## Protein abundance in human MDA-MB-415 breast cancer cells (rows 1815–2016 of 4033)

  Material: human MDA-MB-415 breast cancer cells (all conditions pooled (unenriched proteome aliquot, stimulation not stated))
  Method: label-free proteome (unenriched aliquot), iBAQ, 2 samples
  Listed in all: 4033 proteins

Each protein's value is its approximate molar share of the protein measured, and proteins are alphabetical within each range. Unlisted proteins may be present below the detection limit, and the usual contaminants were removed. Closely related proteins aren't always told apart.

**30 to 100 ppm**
Gene name	Description
ABCF3	ATP-binding cassette sub-family F member 3
ACAA2	3-ketoacyl-CoA thiolase, mitochondrial
ACACA	Acetyl-CoA carboxylase 1
ACTA1/ACTC1/ACTG2/…	Actin, alpha skeletal muscle
ACTR10	Actin-related protein 10
ACY1	Aminoacylase-1
ACYP1	Acylphosphatase-1
ADAR	Double-stranded RNA-specific adenosine deaminase
ADPRS	ADP-ribosylhydrolase ARH3
AFG3L2	Mitochondrial inner membrane m-AAA protease component AFG3L2
AGTRAP	Type-1 angiotensin II receptor-associated protein
AK3	GTP:AMP phosphotransferase AK3, mitochondrial
ALCAM	CD166 antigen
ALDH16A1	Aldehyde dehydrogenase family 16 member A1
ALDH4A1	Delta-1-pyrroline-5-carboxylate dehydrogenase, mitochondrial
ALG11	GDP-Man:Man(3)GlcNAc(2)-PP-Dol alpha-1,2-mannosyltransferase
ANXA3	Annexin A3
ANXA9	Annexin A9
AP2M1	AP-2 complex subunit mu
ARFIP2	Arfaptin-2
ARL2	ADP-ribosylation factor-like protein 2
ARRB1	Beta-arrestin-1
ATG5	Autophagy protein 5
BABAM2	BRISC and BRCA1-A complex member 2
BCAS1	Breast carcinoma-amplified sequence 1
BLMH	Bleomycin hydrolase
BROX	BRO1 domain-containing protein BROX
CAMK2G	Calcium/calmodulin-dependent protein kinase type II subunit gamma
CASK	Peripheral plasma membrane protein CASK
CCAR1	Cell division cycle and apoptosis regulator protein 1
CELF1	CUGBP Elav-like family member 1
CHCHD2/CHCHD2P9	Coiled-coil-helix-coiled-coil-helix domain-containing protein 2
CHD4	Chromodomain-helicase-DNA-binding protein 4
CHID1	Chitinase domain-containing protein 1
CLIC4	Chloride intracellular channel protein 4
CLINT1	Clathrin interactor 1
CLN3	Battenin
COA3	Cytochrome c oxidase assembly factor 3 homolog, mitochondrial
COG7	Conserved oligomeric Golgi complex subunit 7
COLGALT1	Procollagen galactosyltransferase 1
COMMD2	COMM domain-containing protein 2
COMMD4	COMM domain-containing protein 4
COPS7A	COP9 signalosome complex subunit 7a
CPNE1	Copine-1
CPSF7	Cleavage and polyadenylation specificity factor subunit 7
CPT2	Carnitine O-palmitoyltransferase 2, mitochondrial
CRTAP	Cartilage-associated protein
CRYZ	Quinone oxidoreductase
DDX19A	ATP-dependent RNA helicase DDX19A
DENND10/DENND10P1	DENN domain-containing protein 10
DERA	Deoxyribose-phosphate aldolase
DHODH	Dihydroorotate dehydrogenase (quinone), mitochondrial
DTL	Denticleless protein homolog
EARS2	Nondiscriminating glutamyl-tRNA synthetase EARS2, mitochondrial
EIF2B4	Translation initiation factor eIF2B subunit delta
EPN1	Epsin-1
ERGIC2	Endoplasmic reticulum-Golgi intermediate compartment protein 2
FAF1	FAS-associated factor 1
FAM234A	Protein FAM234A
FECH	Ferrochelatase, mitochondrial
FTO	Alpha-ketoglutarate-dependent dioxygenase FTO
FUCA2	Plasma alpha-L-fucosidase
FXR1	RNA-binding protein FXR1
GALNT7	N-acetylgalactosaminyltransferase 7
GINS3	DNA replication complex GINS protein PSF3
GOSR1	Golgi SNAP receptor complex member 1
GPX4	Phospholipid hydroperoxide glutathione peroxidase GPX4
GRSF1	G-rich sequence factor 1
GTF3C5	General transcription factor 3C polypeptide 5
GTPBP1	GTP-binding protein 1
H1-5	Histone H1.5
HBS1L	HBS1-like protein
HDAC1	Histone deacetylase 1
HM13	Signal peptide peptidase
HMGN5	High mobility group nucleosome-binding domain-containing protein 5
HNRNPUL1	Heterogeneous nuclear ribonucleoprotein U-like protein 1
IFIT1	Antiviral innate immune response effector IFIT1
ILKAP	Integrin-linked kinase-associated serine/threonine phosphatase 2C
INF2	Inverted formin-2
ITGB4	Integrin beta-4
ITGB6	Integrin beta-6
JAGN1	Protein jagunal homolog 1
KIFBP	KIF-binding protein
L1CAM	Neural cell adhesion molecule L1
LAMTOR1	Ragulator complex protein LAMTOR1
LARP1	La-related protein 1
LRRC40	Leucine-rich repeat-containing protein 40
LYRM4	LYR motif-containing protein 4
MAGED1	Melanoma-associated antigen D1
MAP2K3	Dual specificity mitogen-activated protein kinase kinase 3
MAPRE2	Microtubule-associated protein RP/EB family member 2
MCRIP1	Mapk-regulated corepressor-interacting protein 1
MCU	Calcium uniporter protein, mitochondrial
MORF4L1	Mortality factor 4-like protein 1
MPG	DNA-3-methyladenine glycosylase
MPP7	MAGUK p55 subfamily member 7
MRE11	Double-strand break repair protein MRE11
MRPL1	Large ribosomal subunit protein uL1m
MRPL17	Large ribosomal subunit protein bL17m
MRPL28	Large ribosomal subunit protein bL28m
MRPL3	Large ribosomal subunit protein uL3m
MRPL33	Large ribosomal subunit protein bL33m
MRPL48	Large ribosomal subunit protein mL48
MRPL49	Large ribosomal subunit protein mL49
MRPL58	Large ribosomal subunit protein mL62
MRPS28	Small ribosomal subunit protein bS1m
MRRF	Ribosome-recycling factor, mitochondrial
MRTO4	mRNA turnover protein 4 homolog
MTARC2	Mitochondrial amidoxime reducing component 2
MYH10	Myosin-10
MYO18A	Unconventional myosin-XVIIIa
NADK2	NAD kinase 2, mitochondrial
NAE1	NEDD8-activating enzyme E1 regulatory subunit
NAF1	H/ACA ribonucleoprotein complex non-core subunit NAF1
NCEH1	Neutral cholesterol ester hydrolase 1
NDRG3	Protein NDRG3
NDUFA6	NADH dehydrogenase [ubiquinone] 1 alpha subcomplex subunit 6
NDUFS1	NADH-ubiquinone oxidoreductase 75 kDa subunit, mitochondrial
NELFA	Negative elongation factor A
NFS1	Cysteine desulfurase
NHERF2	Na(+)/H(+) exchange regulatory cofactor NHE-RF2
NUBP2	Cytosolic Fe-S cluster assembly factor NUBP2
NUP155	Nuclear pore complex protein Nup155
OARD1	ADP-ribose glycohydrolase OARD1
OAS2	2'-5'-oligoadenylate synthase 2
OGA	Protein O-GlcNAcase
OGFR	Opioid growth factor receptor
PACSIN3	Protein kinase C and casein kinase substrate in neurons protein 3
PDIA5	Protein disulfide-isomerase A5
PEX14	Peroxisomal membrane protein PEX14
PGM1	Phosphoglucomutase-1
PIP4K2A	Phosphatidylinositol 5-phosphate 4-kinase type-2 alpha
PLOD3	Multifunctional procollagen lysine hydroxylase and glycosyltransferase LH3
PLPBP	Pyridoxal phosphate homeostasis protein
POLDIP2	Polymerase delta-interacting protein 2
PPIH	Peptidyl-prolyl cis-trans isomerase H
PPL	Periplakin
PPP1CC	Serine/threonine-protein phosphatase PP1-gamma catalytic subunit
PPP1R2/PPP1R2B	Protein phosphatase inhibitor 2
PPP2R5A	Serine/threonine-protein phosphatase 2A 56 kDa regulatory subunit alpha isoform
PPP2R5C	Serine/threonine-protein phosphatase 2A 56 kDa regulatory subunit gamma isoform
PPP4C	Serine/threonine-protein phosphatase 4 catalytic subunit
PPP6R3	Serine/threonine-protein phosphatase 6 regulatory subunit 3
PRKCD	Protein kinase C delta type
PRKRA	Interferon-inducible double-stranded RNA-dependent protein kinase activator A
PRPF31	U4/U6 small nuclear ribonucleoprotein Prp31
PRPF40A	Pre-mRNA-processing factor 40 homolog A
PSPH	Phosphoserine phosphatase
PTDSS1	Phosphatidylserine synthase 1
PTRH2	Peptidyl-tRNA hydrolase 2, mitochondrial
PURA	Transcriptional activator protein Pur-alpha
RAB3D	Ras-related protein Rab-3D
RAB3GAP1	Rab3 GTPase-activating protein catalytic subunit
RAB3GAP2	Rab3 GTPase-activating protein non-catalytic subunit
RAB5A	Ras-related protein Rab-5A
RAD23A	UV excision repair protein RAD23 homolog A
RDH10	Retinol dehydrogenase 10
RHOG	Rho-related GTP-binding protein RhoG
RIDA	2-iminobutanoate/2-iminopropanoate deaminase
RPS10-NUDT3	Small ribosomal subunit protein eS10
RWDD1	RWD domain-containing protein 1
SAMM50	Sorting and assembly machinery component 50 homolog
SCAMP1	Secretory carrier-associated membrane protein 1
SCAMP2	Secretory carrier-associated membrane protein 2
SCO1	Protein SCO1 homolog, mitochondrial
SCRIB	Protein scribble homolog
SDCBP	Syntenin-1
SH3GL1	Endophilin-A2
SLC12A2	Solute carrier family 12 member 2
SLC25A40	Mitochondrial glutathione transporter SLC25A40
SLC44A2	Choline transporter-like protein 2
SMC3	Structural maintenance of chromosomes protein 3
SMC4	Structural maintenance of chromosomes protein 4
SMNDC1	Survival of motor neuron-related-splicing factor 30
SNRNP40	U5 small nuclear ribonucleoprotein 40 kDa protein
SNTB2	Beta-2-syntrophin
SPR	Sepiapterin reductase
SRPRB	Signal recognition particle receptor subunit beta
STEAP4	Metalloreductase STEAP4
TAP1	Antigen peptide transporter 1
THYN1	Thymocyte nuclear protein 1
TIMMDC1	Complex I assembly factor TIMMDC1, mitochondrial
TIPRL	TIP41-like protein
TJP2	Tight junction protein 2
TMEM256	Transmembrane protein 256
TOR1AIP1	Torsin-1A-interacting protein 1
TPM2	Tropomyosin beta chain
TRAPPC5	Trafficking protein particle complex subunit 5
TRIM47	E3 ubiquitin-protein ligase TRIM47
TST	Thiosulfate sulfurtransferase
TXNRD2	Thioredoxin reductase 2, mitochondrial
UBE2E1/UBE2E2/UBE2E3	Ubiquitin-conjugating enzyme E2 E1
UBE2S	Ubiquitin-conjugating enzyme E2 S
UBE2V1	Ubiquitin-conjugating enzyme E2 variant 1
UFC1	Ubiquitin-fold modifier-conjugating enzyme 1
VAMP8	Vesicle-associated membrane protein 8
VRK1	Serine/threonine-protein kinase VRK1
WDR82	WD repeat-containing protein 82
WFS1	Wolframin
XPO5	Exportin-5
YES1/FYN	Tyrosine-protein kinase Yes
ZNF185	Zinc finger protein 185